**Cysteine and histidine-rich protein 1 (CYHR1), Homo sapiens [Q6ZMK1]**

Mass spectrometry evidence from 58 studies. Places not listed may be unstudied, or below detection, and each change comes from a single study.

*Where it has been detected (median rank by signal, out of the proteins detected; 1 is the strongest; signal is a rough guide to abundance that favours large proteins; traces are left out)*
  neurons | rank 1800 of 5800 (1 study)
  KM12SM cells | rank 1900 of 6700 (1 study)
  double-positive cells | rank 1900 of 5800 (1 study)
  HMEC-1 cells | rank 1800 of 3300 (1 study)
  mammary epithelial and breast cancer cell lines | rank 2100 of 4300 (1 study)
  SK-MEL-28 cells | rank 3700 of 11000 (1 study)
  low-grade serous ovarian cancer cells | rank 2100 of 3400 (1 study)
  endothelial colony forming cells | rank 3500 of 8300 (1 study)
  iPSC-derived endothelial cells | rank 3400 of 6700 (1 study)
  iPSC-derived midbrain dopaminergic neurons | rank 3500 of 6800 (2 studies, 3400 to 3700)
  LNCaP cells | rank 3400 of 6300 (1 study)
  HUVEC | rank 4100 of 8500 (3 studies, 3200 to 4800)
  induced neurons | rank 4000 of 7800 (2 studies, 3000 to 5000)
  melanoma cells | rank 3900 of 7400 (1 study)
  MIA PaCa-2 cells | rank 3700 of 6800 (3 studies, 1800 to 4400)
  iPSC-derived neuronal cells | rank 4000 of 7600 (1 study)
  neural progenitor cells | rank 3700 of 6500 (2 studies, 2300 to 5100)
  BT-474 cells | rank 4100 of 7700 (2 studies, 3800 to 4300)
  valve interstitial cells | rank 4000 of 7600 (1 study)
  cardiac endothelial cells | rank 4300 of 8400 (1 study)
  MDA-MB-231 cells | rank 4700 of 9300 (3 studies, 4500 to 5800)
  Jurkat cells | rank 4400 of 8000 (2 studies, 2500 to 6300)
  SEM cells | rank 4500 of 8100 (1 study)
  Calu-3 cells | rank 4200 of 7400 (1 study)
  skin organoid epidermis | rank 4200 of 7100 (1 study)
  aortic endothelial cells | rank 4700 of 8600 (1 study)
  Calu-3 cells (Homo sapiens with Severe acute respiratory syndrome coronavirus 2) | rank 4300 of 7400 (2 studies, 4100 to 4600)
  KM12 cells | rank 4200 of 6700 (1 study)
  lung endothelial cells | rank 4800 of 8500 (1 study)
  A2780 cells | rank 4500 of 7300 (1 study)
  kidney endothelial cells | rank 4900 of 8500 (1 study)
  blood outgrowth endothelial cells | rank 4900 of 8300 (1 study)
  NCI-H292 cells | rank 4100 of 6000 (1 study)
  liver endothelial cells | rank 5000 of 8400 (1 study)
  brain endothelial cells | rank 5000 of 8500 (1 study)
  iPSC-derived neural cells | rank 5000 of 8300 (1 study)
  A549 cells | rank 4800 of 7400 (3 studies, 4000 to 6300)
  microglia | rank 4800 of 7200 (1 study)
  MEL202 R625G-DEG cells | rank 5000 of 7900 (1 study)
  U2OS cells | rank 5400 of 9000 (2 studies, 5400 to 5500)
  leukemic stem/progenitor cells | rank 5200 of 7800 (1 study)
  HT-29 cells | rank 5700 of 9400 (2 studies, 5600 to 5800)
  KYSE-270 cells | rank 5400 of 8300 (1 study)
  mobilized peripheral blood CD34+ cells | rank 5500 of 8300 (1 study)
  induced pluripotent stem cells | rank 5500 of 8100 (3 studies, 5300 to 5900)
  HEK293T cells | rank 5900 of 9000 (2 studies, 5800 to 6000)
  SH-SY5Y cells | rank 6100 of 9400 (3 studies, 6000 to 6500)
  LS180 cells | rank 6800 of 11000 (1 study)
  MDA-MB-468 cells | rank 6900 of 11000 (1 study)
  1321N1 cells | rank 7000 of 11000 (1 study)
  HEK293 cells | rank 7400 of 11000 (1 study)

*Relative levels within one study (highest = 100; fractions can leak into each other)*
  HUVEC 100, iPSC-derived endothelial cells 77, induced pluripotent stem cells 30
  fractions of neural stem cells: cytosol 100, whole 85, nucleus 50

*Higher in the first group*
  Torin vs DMSO — cultured human cells (FamC set) — 1.5-fold (n=4)
  Torin vs DMSO — cultured human cells (FamB set) — 1.6-fold (n=4)
  Torin plus ATR inhibitor vs Torin alone — cultured human cells (FamB set) — 1.4-fold (n=4)
  invasive carcinoma vs FOXJ1-negative epithelium — laser-microdissected epithelial cells from human fallopian tube lesions and high-grade serous carcinoma — 1.6-fold (n=6)
  doxycycline-induced SPG7 E409Q vs uninduced (DMSO) — human HEK cells with inducible His-tagged SPG7 — 1.5-fold (n=5)
  Ngn2-induced neurons (18 days) vs hiPSCs — human hiPSC-derived Ngn2-induced neurons vs human hiPSCs — 2.2-fold (n=2)
  iPSC-derived endothelial cells (day 21) vs undifferentiated iPSCs — human iPSC-derived endothelial cells vs human induced pluripotent stem cells — 2.6-fold (n=3)
  differentiation day 2 (48 h) vs proliferating myoblasts (day -1) — immortalized human KM155C25 skeletal muscle satellite cells — 1.3-fold (n=3)
  STARD7 shRNA knockdown vs control shRNA — human MCF7 breast cancer cells — 1.9-fold (n=3)
  day 3 vs day 0 of neuronal induction, 2D culture — human ReNcell neural stem cells differentiated into neurons — 2.2-fold (n=2)
  day 8 vs day 0 of neuronal induction, 2D culture — human ReNcell neural stem cells differentiated into neurons — 2.2-fold (n=2)
  day 18 vs day 0 of neuronal induction, 2D culture — human ReNcell neural stem cells differentiated into neurons — 1.9-fold (n=2)
  day 3 vs day 0 of neuronal induction, 3D culture — human ReNcell neural stem cells differentiated into neurons — 1.3-fold (n=2)

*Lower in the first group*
  3D culture vs 2D adherent culture, control shGFP cells — human A673 Ewing sarcoma cells — 1.4-fold (n=3)
  osteogenic induction for 14 days vs growth medium (day 0), control shRNA cells — human ASC/TERT1 adipose-derived mesenchymal stem cells carrying a control shRNA vector — 1.5-fold (n=3)
  Torin2 (24 h) vs DMSO — human HMC3 microglial cells — 2.1-fold (n=3)
  ATG12 knockout vs wild type — day-12 induced neurons derived from human H9 embryonic stem cells — 1.3-fold (n=3)
  stimulation (anti-CD3/CD28, IL-12, IL-18, 18 h) vs IL-2 only — IL-2 expanded human MAIT cells isolated from blood and cultured — 1.6-fold (n=4)
  day 120 vs day 40 in hSYN1::dTomato+ neurons — hSYN1::dTomato-positive cells FACS-sorted from telencephalic organoids grown from human H9 dual reporter stem cells — 1.3-fold (n=3)

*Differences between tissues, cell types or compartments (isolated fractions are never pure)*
  HUVECs vs iPSCs — Homo sapiens — 3.3-fold higher (n=3)
  nucleus vs whole cell input — human neural stem cells — 1.6-fold lower (n=4)
  nucleus vs cytosol — human neural stem cells — 2-fold lower (n=4)
  hSYN1::dTomato+ neurons vs SOX2::EGFP+ progenitors at day 40 — Homo sapiens — 1.4-fold higher (n=3)